== Bacillus subtilis iolG (Inositol 2-dehydrogenase/D-chiro-inositol 3-dehydrogenase) ==

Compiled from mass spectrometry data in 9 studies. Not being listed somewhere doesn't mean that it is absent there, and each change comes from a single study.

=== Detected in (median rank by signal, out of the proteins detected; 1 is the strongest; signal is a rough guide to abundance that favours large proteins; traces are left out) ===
* cultured cells | no. 930 of 1700 (5 studies, 110 to 1000)
* spores | no. 960 of 1800 (1 study)
* pellicle biofilm | no. 1400 of 2500 (1 study)

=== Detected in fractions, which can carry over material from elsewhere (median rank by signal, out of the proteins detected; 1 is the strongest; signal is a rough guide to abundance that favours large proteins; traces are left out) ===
* cultured cells, cytosol | no. 66 of 800 (1 study)

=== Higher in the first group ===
* Bacillus subtilis PY79 cells with stop codons in rsbRA and rsbS and deletion of other stressosome components vs Bacillus subtilis PY79 wild-type cells; rsbRA and rsbS stop codons with other stressosome component deletions vs wild type, untreated: 1.5x (n=3)
* Bacillus subtilis cultures grown in LB medium at 37 °C; 60 min at 54 °C vs before heat shock, wild type: 2.1x (n=3)
* Bacillus subtilis 168 cells grown in LB; transition phase vs late exponential phase, wild type: 3.4x (n=4)

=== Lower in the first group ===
* Bacillus subtilis 168 cells grown in LB; ymcA deletion vs wild type, late exponential phase: 1.6x (n=4)
* pellicle biofilm of Bacillus subtilis NCIB 3610; 20 h vs 8 h of biofilm growth: 6x (n=3)
* pellicle biofilm of Bacillus subtilis NCIB 3610; 32 h vs 8 h of biofilm growth: 5.1x (n=3)